# Proteome of upland cotton (Gossypium hirsutum) mature pollen at anthesis, control temperature (1 to 443 of 4436)

Mature pollen of upland cotton was collected at anthesis, when the flower opens and pollen is shed. The plants were grown at normal temperature as controls for a heat-stress study (38/28 °C day/night) of pollen development.

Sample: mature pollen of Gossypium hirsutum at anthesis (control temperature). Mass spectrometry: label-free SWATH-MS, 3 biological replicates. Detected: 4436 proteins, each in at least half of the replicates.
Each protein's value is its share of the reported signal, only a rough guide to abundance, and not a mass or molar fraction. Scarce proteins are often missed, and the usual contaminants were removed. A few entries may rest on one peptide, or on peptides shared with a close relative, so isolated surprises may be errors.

| id | name | abundance (%) |
| --- | --- | --- |
| LOC107942382 | Polygalacturonase | 16 |
| LOC121224284 | Pectinesterase | 5.1 |
| A0A1U8MXG3 |  | 3.7 |
| LOC107927783 | 18.1 kDa class I heat shock protein | 3.6 |
| A0A1U8MTK7 |  | 3.4 |
| A0A1U8NX05 |  | 3.2 |
| Q7Y253 | Profilin | 2.3 |
| LOC107925844 | Probable fructokinase-5 | 2.1 |
| LOC107911406 | Luminal-binding protein 5 | 1.5 |
| LOC107942900 | Anther-specific protein LAT52 | 1.4 |
| LOC107961212 | Pectinesterase | 1.4 |
| UGP1 | UTP--glucose-1-phosphate uridylyltransferase | 1.4 |
| LOC107939483 | Aldehyde oxidase GLOX1 | 1.1 |
| LOC107952958 | L-ascorbate peroxidase | 0.95 |
| LOC107893665 | UDP-glucose 6-dehydrogenase | 0.91 |
| LOC107939482 | Aldehyde oxidase GLOX1 | 0.9 |
| A0A1U8P7U7 |  | 0.81 |
| LOC107942800 | L-ascorbate oxidase homolog | 0.71 |
| LOC107932825 | Aldehyde oxidase GLOX1 | 0.7 |
| LOC107947460 | Protein EXORDIUM-like 4 | 0.66 |
| LOC107951335 | Pectate lyase | 0.63 |
| LOC107929064 | Pectinesterase inhibitor domain-containing protein | 0.6 |
| LOC107911553 | phosphoglucomutase (alpha-D-glucose-1,6-bisphosphate-dependent) | 0.58 |
| A0A1U8J6G0 |  | 0.57 |
| LOC107926417 | Pectinesterase | 0.55 |
| LOC107951807 | Profilin | 0.55 |
| LOC107904832 | 3'-N-debenzoyl-2'-deoxytaxol N-benzoyltransferase | 0.53 |
| LOC107892005 | UDP-arabinopyranose mutase | 0.52 |
| LOC107912459 | Aspartic proteinase NANA, chloroplast | 0.49 |
| LOC107930037 | Elicitor-responsive protein 3 isoform X1 | 0.46 |
| LOC107890877 | Glutamate decarboxylase | 0.45 |
| LOC107934393 | Major pollen allergen Ole e 10 | 0.44 |
| LOC107890355 | Actin-like | 0.43 |
| LOC107905363 | Fructose-bisphosphate aldolase | 0.41 |
| LOC107891856 | Exopolygalacturonase | 0.41 |
| LOC107891140 | Adenosine kinase | 0.41 |
| LOC107937367 | Phospholipase D | 0.4 |
| LOC107928468 | Pectinesterase inhibitor domain-containing protein | 0.4 |
| LOC107905325 | Carbonic anhydrase | 0.39 |
| LOC107945142 | D-3-phosphoglycerate dehydrogenase | 0.37 |
| LOC107896576 | 14-3-3-like protein GF14 iota | 0.32 |
| LOC107952577 | aminocyclopropanecarboxylate oxidase | 0.31 |
| A0A1U8PW33 |  | 0.3 |
| LOC107959311 | ADP/ATP translocase | 0.3 |
| LOC107911294 | Polygalacturonase | 0.29 |
| LOC107932824 | Aldehyde oxidase GLOX1 | 0.28 |
| LOC107933993 | Polygalacturonase | 0.28 |
| LOC107889059 | Peptidyl-prolyl cis-trans isomerase | 0.27 |
| LOC107943635 | Actin-like | 0.27 |
| LOC107939121 | Adenosylhomocysteinase | 0.26 |
| LOC107950133 | Luminal binding protein | 0.26 |
| A0A1U8PM91 |  | 0.23 |
| LOC107956822 | PLAT domain-containing protein 3 | 0.22 |
| LOC107930653 | ATP synthase subunit d, mitochondrial | 0.22 |
| LOC107905948 | Probable calcium-binding protein CML13 | 0.21 |
| D2D303 | Triosephosphate isomerase, cytosolic | 0.21 |
| LOC107947125 | nucleoside-diphosphate kinase | 0.21 |
| LOC107925660 | monodehydroascorbate reductase (NADH) | 0.19 |
| LOC107950467 | PLAT domain-containing protein 3 | 0.19 |
| LOC107931280 | beta-fructofuranosidase | 0.18 |
| LOC107934395 | glucan endo-1,3-beta-D-glucosidase | 0.18 |
| LOC107953056 | fumarate hydratase | 0.18 |
| LOC107941914 | glucan endo-1,3-beta-D-glucosidase | 0.18 |
| LOC107936995 | NADP-dependent D-sorbitol-6-phosphate dehydrogenase-like | 0.18 |
| LOC107932458 | actin | 0.18 |
| A0A1U8N0A9 |  | 0.18 |
| LOC107942384 | Polygalacturonase-like | 0.18 |
| LOC107929553 | NAC domain-containing protein 14 isoform X2 | 0.18 |
| LOC107948871 | Protein SLOW GREEN 1, chloroplastic | 0.18 |
| LOC107914343 | Calcium-transporting ATPase | 0.17 |
| LOC107912059 | Calnexin homolog isoform X1 | 0.17 |
| LOC107924572 | Protein EXORDIUM-like 6 | 0.16 |
| LOC107949282 | Uncharacterized protein isoform X1 | 0.16 |
| LOC107951978 | Cation/H(+) antiporter 19 | 0.16 |
| LOC107953900 | 17.1 kDa class II heat shock protein | 0.15 |
| LOC107889621 | 40S ribosomal protein S18 | 0.15 |
| LOC107934339 | Ervatamin-B | 0.15 |
| LOC107906083 | Acetyltransferase component of pyruvate dehydrogenase complex | 0.14 |
| LOC107904295 | Late embryogenesis abundant protein 47 | 0.14 |
| atp1 | ATP synthase subunit alpha | 0.14 |
| LOC107953125 | 5-methyltetrahydropteroyltriglutamate--homocysteine S-methyltransferase | 0.14 |
| LOC107918892 | Non-specific lipid-transfer protein | 0.14 |
| LOC107937370 | Late embryogenesis abundant protein 2 | 0.14 |
| LOC107954824 | NADH dehydrogenase [ubiquinone] iron-sulfur protein 1, mitochondrial | 0.14 |
| LOC107962421 | 14-3-3-like protein | 0.14 |
| LOC107953894 | Aminopeptidase | 0.13 |
| LOC107954190 | ABC transporter G family member 31 isoform X1 | 0.13 |
| LOC107915754 | Heat shock 70 kDa protein 17 | 0.13 |
| LOC107956470 | Methyltransferase | 0.13 |
| LOC107892351 | Aldose 1-epimerase | 0.12 |
| LOC107926160 | GDSL esterase/lipase At1g29660 | 0.12 |
| A0A1U8LM80 |  | 0.12 |
| LOC107921145 | Villin-2 | 0.12 |
| LOC107913035 | Thioredoxin H-type | 0.12 |
| LOC107928527 | Cysteine synthase | 0.12 |
| LOC107932508 | Beta-galactosidase | 0.12 |
| LOC107928818 | Peptidyl-prolyl cis-trans isomerase | 0.11 |
| LOC107897815 | oxoglutarate dehydrogenase (succinyl-transferring) | 0.11 |
| LOC107949143 | 14-3-3 protein 6 | 0.11 |
| LOC107937317 | Complex III subunit II | 0.11 |
| LOC107930885 | Beta-glucosidase 12 | 0.11 |
| LOC107933694 | Invertase inhibitor | 0.11 |
| LOC107901684 | Plasma membrane ATPase | 0.11 |
| LOC107947406 | Beta-galactosidase | 0.11 |
| LOC107903665 | Malate dehydrogenase | 0.1 |
| LOC107934392 | Major pollen allergen Ole e 10 | 0.1 |
| LOC107957777 | 14-3-3-like protein | 0.1 |
| cox2 | Cytochrome c oxidase subunit 2 | 0.1 |
| LOC107899418 | Late embryogenesis abundant protein D-34-like | 0.1 |
| LOC107931243 | S-adenosylmethionine synthase | 0.1 |
| LOC107908889 | Probable cysteine protease RD21B | 0.099 |
| LOC107908751 | S-adenosylmethionine synthase | 0.098 |
| A0A1U8M0W3 |  | 0.098 |
| LOC107922788 | 60S ribosomal protein L23 | 0.095 |
| LOC107921291 | 66 kDa stress protein | 0.095 |
| LOC107943217 | Pectinesterase inhibitor | 0.094 |
| LOC107923501 | Villin-3 isoform X3 | 0.093 |
| LOC107923180 | Aspartic proteinase NANA, chloroplast | 0.092 |
| A0A1U8LLF0 |  | 0.091 |
| LOC107949103 | 40S ribosomal protein S25 | 0.091 |
| LOC107904720 | Xylose isomerase | 0.09 |
| LOC107925999 | Alpha-dioxygenase 1 | 0.089 |
| LOC107963928 | Glutelin type-A 1 | 0.088 |
| LOC107925625 | Pectinesterase inhibitor | 0.087 |
| LOC107906306 | methionine S-methyltransferase | 0.086 |
| A0A1U8NDR5 |  | 0.086 |
| LOC107915962 | Annexin | 0.086 |
| LOC107911250 | Mitochondrial phosphate carrier protein 3, mitochondrial | 0.086 |
| LOC107956745 | Polygalacturonase | 0.085 |
| LOC107957019 | Glyceraldehyde-3-phosphate dehydrogenase | 0.084 |
| LOC107910595 | Pectinesterase | 0.084 |
| LOC107959285 | Elongation factor 1-beta 2 isoform X1 | 0.084 |
| LOC107924457 | NADH dehydrogenase [ubiquinone] 1 alpha subcomplex subunit 9, mitochondrial | 0.084 |
| LOC107929953 | glutathione transferase | 0.083 |
| A0A1U8N4S6 |  | 0.083 |
| LOC107889553 | monodehydroascorbate reductase (NADH) | 0.083 |
| LOC107940310 | Succinate dehydrogenase subunit 5, mitochondrial | 0.082 |
| LOC107963680 | Bifunctional dTDP-4-dehydrorhamnose 3,5-epimerase/dTDP-4-dehydrorhamnose reductase-like | 0.08 |
| Q6RY01 | UDP glucose pyrophosphorylase | 0.08 |
| ARF1 | ADP-ribosylation factor | 0.079 |
| LOC107934781 | TRAF-type domain-containing protein | 0.078 |
| LOC107911329 | Late embryogenesis abundant protein 2 | 0.077 |
| LOC107914616 | 40S ribosomal protein S4 | 0.077 |
| LOC107890215 | Actin-depolymerizing factor 7 | 0.077 |
| LOC107933206 | UDP-glucuronate decarboxylase | 0.077 |
| LOC107890839 | T-complex protein 1 subunit delta | 0.075 |
| LOC107897737 | Probable peroxygenase 3 | 0.074 |
| LOC107903740 | Carbonic anhydrase | 0.074 |
| LOC107888669 | Glutaredoxin | 0.073 |
| LOC107921228 | Beta-glucosidase BoGH3B | 0.073 |
| LOC107959895 | Prohibitin | 0.073 |
| Rac3 | ROP4 | 0.072 |
| A0A1U8KWC8 |  | 0.071 |
| LOC107914426 | 1,3-beta-glucan synthase | 0.071 |
| LOC107961272 | Beta-glucosidase 44 | 0.071 |
| LOC107946467 | phosphoenolpyruvate carboxylase | 0.07 |
| LOC107913912 | Cytochrome c oxidase subunit 5b-2, mitochondrial | 0.07 |
| LOC107942407 | Protein C2-DOMAIN ABA-RELATED 4 | 0.07 |
| LOC107922743 | peptidylprolyl isomerase | 0.069 |
| A0A1U8L3R1 |  | 0.069 |
| LOC107924402 | Citrate synthase | 0.068 |
| A0A1U8LWB2 |  | 0.068 |
| LOC107942622 | NADH dehydrogenase [ubiquinone] iron-sulfur protein 4, mitochondrial | 0.067 |
| LOC107926496 | Succinate dehydrogenase [ubiquinone] iron-sulfur subunit, mitochondrial | 0.067 |
| LOC107909225 | GTP-binding nuclear protein | 0.067 |
| A0A1U8MHW8 |  | 0.064 |
| LOC107908166 | Subtilisin-like protease SBT4.15 isoform X1 | 0.063 |
| LOC107947536 | inorganic diphosphatase | 0.063 |
| EF1A6 | Elongation factor 1-alpha | 0.063 |
| LOC107939256 | Formate--tetrahydrofolate ligase | 0.063 |
| LOC107903915 | Aconitate hydratase | 0.063 |
| LOC107926568 | Glyceraldehyde-3-phosphate dehydrogenase | 0.063 |
| LOC107946640 | Pectinesterase | 0.062 |
| LOC107910953 | protein disulfide-isomerase | 0.062 |
| LOC107925006 | NADH:ubiquinone reductase (non-electrogenic) | 0.062 |
| LOC107905012 | Long chain acyl-CoA synthetase 9, chloroplastic | 0.062 |
| LOC107915706 | ADP/ATP translocase | 0.061 |
| LOC107931438 | Universal stress protein A-like protein | 0.061 |
| LOC107942991 | Late embryogenesis abundant protein | 0.061 |
| LOC107894220 | Binding partner of ACD11 1 | 0.061 |
| LOC107926618 | Methyltransferase | 0.06 |
| LOC107954076 | 40S ribosomal protein S15a-1 | 0.06 |
| LOC107927409 | Agglutinin domain-containing protein | 0.059 |
| LOC107959239 | Lysosomal beta glucosidase | 0.059 |
| LOC107917962 | Catalase | 0.059 |
| LOC107885955 | Calcium-transporting ATPase 1, endoplasmic reticulum-type | 0.058 |
| LOC107914974 | Probable peroxygenase 3 | 0.058 |
| LOC107942844 | CCT-theta | 0.057 |
| LOC107955590 | Formate dehydrogenase, mitochondrial | 0.056 |
| LOC107922096 | Phosphoglycerate kinase | 0.056 |
| LOC107944055 | fructokinase | 0.055 |
| LOC107923127 | Probable calcium-binding protein CML27 | 0.055 |
| LOC107888724 | NADPH-dependent aldo-keto reductase, chloroplastic | 0.054 |
| A0A1U8JL64 |  | 0.054 |
| A0A1U8MWH9 |  | 0.054 |
| LOC107952103 | Proton pump-interactor 1 isoform X2 | 0.054 |
| LOC107905675 | Short-chain dehydrogenase/reductase SDRA isoform X1 | 0.053 |
| LOC107962876 | Glycine cleavage system P protein | 0.053 |
| LOC107952158 | Uridine 5'-monophosphate synthase | 0.053 |
| LOC107928387 | Olee1-like protein | 0.052 |
| LOC107951402 | Malic enzyme | 0.052 |
| LOC107888422 | Transmembrane 9 superfamily member | 0.052 |
| LOC107901902 | oligopeptidase A | 0.052 |
| LOC107918987 | SNAP25 homologous protein SNAP30 | 0.051 |
| LOC107905338 | Adenylosuccinate synthetase, chloroplastic | 0.051 |
| LOC107910462 | 60S ribosomal protein L3 | 0.051 |
| LOC107944541 | 4-hydroxy-4-methyl-2-oxoglutarate aldolase | 0.051 |
| LOC107886698 | Pyruvate dehydrogenase E1 component subunit beta | 0.051 |
| LOC107908720 | phosphopyruvate hydratase | 0.05 |
| LOC107946505 | Anther-specific protein LAT52 | 0.05 |
| A0A1U8KQB3 |  | 0.05 |
| LOC107899272 | UDP-glucuronate decarboxylase | 0.049 |
| LOC107963065 | Fasciclin-like arabinogalactan protein 14 | 0.049 |
| LOC107958445 | Plasma membrane ATPase | 0.049 |
| A0A1U8N2C7 |  | 0.049 |
| LOC107950250 | Heat shock cognate 70 kDa protein 2 | 0.049 |
| A0A1U8NBQ5 |  | 0.048 |
| LOC107924026 | Glyceraldehyde-3-phosphate dehydrogenase | 0.048 |
| LOC107959679 | V-type proton ATPase subunit D-like | 0.048 |
| A0A1U8KSH9 |  | 0.048 |
| LOC107936958 | Peptidyl-prolyl cis-trans isomerase | 0.048 |
| LOC107917747 | Malate dehydrogenase | 0.048 |
| LOC107886002 | Triosephosphate isomerase, cytosolic | 0.047 |
| LOC107938599 | Cytochrome b-c1 complex subunit 7 | 0.047 |
| LOC107922163 | phosphoglucomutase (alpha-D-glucose-1,6-bisphosphate-dependent) | 0.047 |
| A0A1U8N6C2 |  | 0.047 |
| LOC107890863 | dihydropyrimidine dehydrogenase (NADP(+)) | 0.046 |
| PRF6 | Profilin | 0.046 |
| LOC107898984 | glycine--tRNA ligase | 0.046 |
| LOC107947250 | glutamate synthase (NADH) | 0.046 |
| LOC107956979 | Carbonic anhydrase | 0.046 |
| LOC107934305 | LIM domain-containing protein PLIM2b | 0.046 |
| LOC107959797 | 40S ribosomal protein S9-2 | 0.046 |
| LOC107935997 | V-type proton ATPase subunit E-like | 0.046 |
| LOC107911700 | Proteasome subunit alpha type | 0.046 |
| LOC107963795 | Puromycin-sensitive aminopeptidase | 0.045 |
| LOC107920365 | 5'-deoxynucleotidase | 0.045 |
| LOC107950292 | Glutelin type-D 1 | 0.045 |
| D2D324 | Isocitrate dehydrogenase [NADP] | 0.045 |
| LOC107955090 | phosphoserine transaminase | 0.045 |
| LOC107886994 | Pectate lyase | 0.044 |
| LOC107933490 | Glutamate dehydrogenase | 0.044 |
| A0A1U8HXC8 |  | 0.044 |
| LOC107912923 | Glutelin type-B 5 | 0.044 |
| LOC107931602 | Cytochrome b-c1 complex subunit 8 | 0.044 |
| LOC107949067 | Protein groES | 0.043 |
| LOC107962707 | Acid phosphatase 1 | 0.043 |
| LOC107962991 | glycerol kinase | 0.043 |
| LOC107947388 | Heat shock 70 kDa protein, mitochondrial | 0.042 |
| LOC107923108 | Probable methyltransferase PMT26 | 0.042 |
| LOC107922438 | 60S ribosomal protein L21-1 | 0.042 |
| LOC107932439 | pyruvate decarboxylase | 0.042 |
| LOC107959302 | Phenylacetaldehyde reductase | 0.042 |
| LOC107897861 | Glutaredoxin-C4 | 0.042 |
| LOC107920612 | Calreticulin | 0.042 |
| LOC107898802 | S-adenosylmethionine synthase | 0.041 |
| LMWHSP2 | 17.5 kDa class I heat shock protein-like | 0.041 |
| LOC121212221 | Cyclase-like protein 2 | 0.04 |
| LOC107950744 | Ubiquitin-conjugating enzyme E2-17 kDa-like | 0.04 |
| LOC107933603 | Protein ROOT HAIR DEFECTIVE 3 homolog | 0.04 |
| LOC107943169 | Uncharacterized protein LOC107943169 | 0.04 |
| LOC107943924 | 14-3-3-like protein | 0.039 |
| LOC107910553 | Dihydrolipoyl dehydrogenase | 0.039 |
| LOC107915059 | acetyl-CoA C-acyltransferase | 0.038 |
| LOC107892273 | Glutaredoxin isoform X2 | 0.038 |
| LOC107888029 | Pectinesterase | 0.038 |
| LOC107962309 | Elongation factor 2 | 0.038 |
| LOC107961143 | Anther-specific protein LAT52 | 0.038 |
| LOC107954034 | Fimbrin-5 | 0.038 |
| LOC107925128 | Berberine bridge enzyme-like 21 | 0.038 |
| LOC107922007 | Gamma carbonic anhydrase 1, mitochondrial | 0.038 |
| A0A1U8N4I9 |  | 0.038 |
| A0A1U8I271 |  | 0.038 |
| A0A1U8I144 |  | 0.038 |
| LOC107940278 | peptidylprolyl isomerase | 0.038 |
| A0A1U8M9V0 |  | 0.037 |
| LOC107955620 | phosphoserine transaminase | 0.037 |
| LOC107956619 | Rho GDP-dissociation inhibitor 1 | 0.036 |
| LOC107943566 | Glycine-rich RNA-binding protein 2, mitochondrial | 0.036 |
| LOC107888631 | Aldose 1-epimerase | 0.036 |
| LOC107914214 | Prohibitin | 0.036 |
| LOC107920630 | Carboxypeptidase | 0.036 |
| LOC107930399 | Obg-like ATPase 1 | 0.036 |
| atp4 | ATP synthase protein MI25 | 0.036 |
| LOC107898761 | Dolichyl-diphosphooligosaccharide--protein glycosyltransferase 48 kDa subunit | 0.036 |
| LOC107951225 | ATP synthase subunit gamma, mitochondrial | 0.036 |
| LOC107917863 | Phosphoglycerate kinase | 0.036 |
| LOC107927817 | Adenylyl cyclase-associated protein | 0.035 |
| LOC107924270 | Probable mitochondrial-processing peptidase subunit beta, mitochondrial | 0.035 |
| LOC107913584 | Probable polygalacturonase | 0.035 |
| UBQ7 | Ubiquitin extension protein | 0.035 |
| LOC107891859 | Peroxisomal fatty acid beta-oxidation multifunctional protein MFP2 isoform X1 | 0.035 |
| LOC107914889 | Stem-specific protein TSJT1 | 0.035 |
| LOC107957395 | S12 | 0.034 |
| LOC107911225 | Aspartic proteinase nepenthesin-1 | 0.034 |
| APY2 | apyrase | 0.034 |
| LOC107901617 | Aspartate aminotransferase | 0.034 |
| LOC107899342 | NADPH-dependent aldo-keto reductase, chloroplastic | 0.034 |
| LOC107923683 | Exopolygalacturonase | 0.033 |
| LOC107962865 | Serine hydroxymethyltransferase | 0.033 |
| LOC107908780 | NADH dehydrogenase [ubiquinone] iron-sulfur protein 8-B, mitochondrial | 0.033 |
| LOC107914436 | Probable methyltransferase PMT24 | 0.033 |
| LOC107890794 | 60S acidic ribosomal protein P1-like | 0.032 |
| LOC107960483 | Uncharacterized PE-PGRS family protein PE_PGRS54-like | 0.032 |
| LOC107945048 | Peptidyl-prolyl cis-trans isomerase | 0.032 |
| LOC107909029 | Succinate--CoA ligase [ADP-forming] subunit alpha, mitochondrial | 0.032 |
| LOC107900141 | Protein RALF-like 4 | 0.032 |
| LOC107908705 | monodehydroascorbate reductase (NADH) | 0.032 |
| LOC107938355 | Mitochondrial dicarboxylate/tricarboxylate transporter DTC | 0.032 |
| LOC107938439 | THO complex subunit 4A | 0.032 |
| LOC107924493 | Protein transport protein SEC13 homolog B | 0.032 |
| LOC107961044 | NADH dehydrogenase [ubiquinone] flavoprotein 2, mitochondrial | 0.032 |
| LOC107924317 | L-ascorbate peroxidase | 0.032 |
| LOC107928243 | 40S ribosomal protein S19-3 | 0.032 |
| LOC107920754 | Reactive Intermediate Deaminase A, chloroplastic | 0.032 |
| LOC107936394 | Protein HOTHEAD | 0.031 |
| LOC107890655 | Hsp70-Hsp90 organizing protein 3 | 0.031 |
| LOC107944889 | Gamma carbonic anhydrase-like 1, mitochondrial | 0.031 |
| LOC107922277 | Aldehyde dehydrogenase | 0.031 |
| LOC107887089 | Uncharacterized protein LOC107887089 | 0.031 |
| LOC107891511 | NADH dehydrogenase [ubiquinone] 1 alpha subcomplex subunit 12 | 0.031 |
| LOC107897616 | Thioredoxin H-type | 0.031 |
| LOC107905224 | Protein disulfide-isomerase | 0.031 |
| LOC107937248 | 5'-nucleotidase SurE isoform X1 | 0.03 |
| LOC107940022 | Protein CDI | 0.03 |
| LOC107933996 | Transmembrane 9 superfamily member | 0.03 |
| LOC107935967 | 40S ribosomal protein S28 | 0.03 |
| nad9 | NADH dehydrogenase [ubiquinone] iron-sulfur protein 3 | 0.03 |
| LOC107935612 | phosphopyruvate hydratase | 0.03 |
| LOC107924147 | Cytochrome b-c1 complex subunit Rieske, mitochondrial | 0.03 |
| LOC107922353 | S-formylglutathione hydrolase | 0.03 |
| LOC107912075 | 60S ribosomal protein L7a | 0.029 |
| LOC107942729 | Pyruvate kinase | 0.029 |
| LOC107930935 | 26S protease regulatory subunit 6A homolog | 0.029 |
| LOC107962242 | 14-3-3-like protein | 0.029 |
| LOC107926896 | small monomeric GTPase | 0.029 |
| LOC107955098 | Pectinesterase | 0.029 |
| FER2 | Ferritin | 0.029 |
| LOC107922925 | 60S ribosomal protein L8-3 | 0.029 |
| LOC107950454 | Chaperone protein dnaJ A6, chloroplastic | 0.029 |
| LOC107934796 | ATP synthase subunit O, mitochondrial | 0.029 |
| LOC107917733 | Protein DJ-1 homolog B | 0.029 |
| LOC107958303 | Proteasome subunit alpha type | 0.028 |
| LOC107949645 | Elongation factor Tu | 0.028 |
| LOC107923711 | LIM domain-containing protein PLIM2b | 0.028 |
| LOC107933299 | UMP-CMP kinase | 0.028 |
| LOC107930352 | Berberine bridge enzyme-like 10 | 0.028 |
| LOC107904961 | 26S protease regulatory subunit S10B homolog B | 0.028 |
| LOC107917864 | Phosphoglycerate kinase | 0.028 |
| LOC107939497 | Glutaredoxin-dependent peroxiredoxin | 0.027 |
| LOC107911281 | H/ACA ribonucleoprotein complex subunit GAR1 | 0.027 |
| LOC107941996 | leucine--tRNA ligase | 0.027 |
| LOC107886182 | Ribonuclease | 0.027 |
| LOC107893427 | 40S ribosomal protein S12 | 0.027 |
| LOC107943730 | Phosphoinositide phosphatase SAC7 | 0.027 |
| LOC107950819 | Short-chain dehydrogenase/reductase | 0.027 |
| LOC107901696 | 60S ribosomal protein L11 | 0.027 |
| LOC107916604 | Serine-rich adhesin for platelets isoform X1 | 0.027 |
| A0A1U8JMT8 |  | 0.027 |
| LOC107929664 | Protein transport protein SEC31 homolog B | 0.026 |
| LOC107939768 | Acetylornithine deacetylase | 0.026 |
| A0A1U8HID4 |  | 0.026 |
| A0A1U8MY55 |  | 0.026 |
| LOC107901344 | Triphosphate tunnel metalloenzyme 3 | 0.026 |
| LOC107952773 | Mesoderm development candidate 2 | 0.026 |
| LOC107924550 | Elongation factor 1-alpha | 0.026 |
| LOC107915922 | Probable peroxygenase 3 | 0.026 |
| EF1A7 | Elongation factor 1-alpha | 0.026 |
| LOC107940419 | 5-methyltetrahydropteroyltriglutamate--homocysteine S-methyltransferase | 0.026 |
| LOC107909829 | Thioredoxin O1, mitochondrial | 0.025 |
| LOC107943447 | Probable calcium-binding protein CML13 | 0.025 |
| LOC107941785 | 60S ribosomal protein L34-1 | 0.025 |
| LOC107960344 | Malic enzyme | 0.025 |
| A0A1U8MWZ1 |  | 0.025 |
| LOC107917168 | Glycine-rich protein 23-like | 0.025 |
| LOC107954730 | Glucose-1-phosphate adenylyltransferase | 0.025 |
| LOC107963870 | Protein disulfide-isomerase | 0.025 |
| LOC107957443 | Acyl-CoA-binding domain-containing protein 4-like | 0.025 |
| LOC107946628 | Calnexin homolog | 0.025 |
| CAD5 | cinnamyl-alcohol dehydrogenase | 0.024 |
| LOC107903905 | Transmembrane 9 superfamily member | 0.024 |
| LOC107954724 | 60S ribosomal protein L5 | 0.024 |
| LOC107954766 | Aspartic proteinase NANA, chloroplast | 0.024 |
| A0A1U8P135 |  | 0.024 |
| LOC107906100 | Chaperonin CPN60-like 2, mitochondrial | 0.024 |
| A0A1U8N8U3 |  | 0.024 |
| LOC107898498 | 60S ribosomal protein L4 | 0.024 |
| LOC107922015 | Alpha-glucan water dikinase, chloroplastic | 0.024 |
| LOC107923836 | Probable NADH dehydrogenase [ubiquinone] 1 alpha subcomplex subunit 5, mitochondrial isoform X1 | 0.024 |
| LOC107933506 | Plant intracellular Ras-group-related LRR protein 9 | 0.024 |
| A0A1U8KFL0 |  | 0.024 |
| LOC107887413 | Aconitate hydratase | 0.024 |
| LOC107957580 | Proteasome subunit alpha type | 0.024 |
| LOC107957888 | Probable pectin methylesterase CGR2 | 0.024 |
| LOC107959115 | Triosephosphate isomerase, cytosolic | 0.024 |
| LOC107905725 | Catalase | 0.023 |
| LOC107936809 | Protein TIC 40, chloroplastic isoform X1 | 0.023 |
| LOC107918283 | Uncharacterized protein LOC107918283 | 0.023 |
| LOC107921914 | Peroxidase | 0.023 |
| LOC107903899 | 3-oxoacyl-[acyl-carrier-protein] reductase | 0.023 |
| A0A1U8HTH2 |  | 0.023 |
| LOC107938660 | Malate dehydrogenase | 0.023 |
| LOC107892181 | Cytochrome c1-2, heme protein, mitochondrial isoform X1 | 0.023 |
| LOC107922156 | TBCC domain-containing protein 1 | 0.023 |
| LOC107906479 | Late embryogenesis abundant protein 1 | 0.023 |
| LOC107913084 | glucose-6-phosphate 1-epimerase | 0.023 |
| LOC107932587 | 60S ribosomal protein L26-1 | 0.023 |
| LOC107915254 | Alpha-galactosidase | 0.023 |
| A0A1U8I4C1 |  | 0.023 |
| LOC107904077 | Adenosine kinase | 0.023 |
| LOC107945707 | Mitochondrial outer membrane protein porin 2 | 0.022 |
| LOC107929851 | 17.1 kDa class II heat shock protein | 0.022 |
| LOC107947504 | EG45-like domain containing protein 1 | 0.022 |
| LOC107928649 | Electron transfer flavoprotein subunit alpha | 0.022 |
| LOC107913284 | Mitochondrial outer membrane protein porin 2 | 0.022 |
| LOC107913828 | 26S proteasome regulatory subunit 7A | 0.022 |
| LOC107948130 | Nicotinate N-methyltransferase 1 | 0.022 |
| LOC107942733 | glycerol-1-phosphatase | 0.022 |
| LOC107900399 | Haloacid dehalogenase-like hydrolase domain-containing protein 3 | 0.022 |
| A0A1U8IZJ3 |  | 0.022 |
| LOC107922229 | T-complex protein 1 subunit epsilon | 0.022 |
| A0A1U8N5K1 |  | 0.022 |
| LOC107910752 | phosphoglycerate mutase (2,3-diphosphoglycerate-independent) | 0.022 |
| LOC107945197 | Elongation factor 1-gamma | 0.022 |
| A0A1U8JQF1 |  | 0.021 |
| cob | Cytochrome b | 0.021 |
| LOC107897036 | Glyceraldehyde-3-phosphate dehydrogenase | 0.021 |
| A0A1U8M0V9 |  | 0.021 |
| LOC107909181 | Olee1-like protein | 0.021 |
| LOC107930881 | 40S ribosomal protein S21 | 0.021 |
| LOC107924705 | phosphoribosylformylglycinamidine cyclo-ligase | 0.021 |
| LOC107905354 | Glutaredoxin-dependent peroxiredoxin | 0.021 |
| LOC107909843 | Uncharacterized protein LOC107909843 | 0.021 |
| LOC107910684 | Small nuclear ribonucleoprotein Sm D3 | 0.021 |
| LOC107930662 | Glutathione S-transferase DHAR2 | 0.021 |
| D2D337 | Alpha-1,4 glucan phosphorylase | 0.021 |
| LOC107933223 | Pectinesterase | 0.021 |
| LOC107958855 | 17.3 kDa class II heat shock protein | 0.021 |
| LOC107915336 | Protein NETWORKED 2D | 0.021 |
| LOC107954759 | Protein usf | 0.021 |
| A0A1U8J207 |  | 0.021 |
| A0A1U8NDN5 |  | 0.021 |
| LOC107949631 | Alpha-mannosidase | 0.021 |

Polygalacturonase stands far above everything else, and pectinesterases, pectate lyase, exopolygalacturonase and pectinesterase inhibitors are also prominent, the wall-loosening kit a pollen tube uses to grow through the style. Profilins, actins, LAT52 and the allergen-like Ole e 10 protein are also typical stored proteins of mature pollen.